Release factor glutamine methyltransferase (prmC), Staphylococcus aureus

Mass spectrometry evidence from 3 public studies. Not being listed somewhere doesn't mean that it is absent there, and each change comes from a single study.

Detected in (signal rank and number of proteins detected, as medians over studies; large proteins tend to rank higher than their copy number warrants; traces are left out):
- cultured cells  #1300 of 1900 (1 study)

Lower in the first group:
- S. aureus Newman cultured in TSB | crizotinib (0.5x MIC, 1 h) vs untreated | 1.6-fold (n=3)
- Staphylococcus aureus USA300 Lac (JE2) cells | 6 µM L15 (5 h) vs DMSO | 3.9-fold (n=4)
- cells of Staphylococcus aureus USA300 LAC grown in TSB | 6 h vs 3 h of growth | 1.7-fold (n=4)
- cells of Staphylococcus aureus USA300 LAC grown in TSB | 16 h vs 3 h of growth | 3.3-fold (n=4)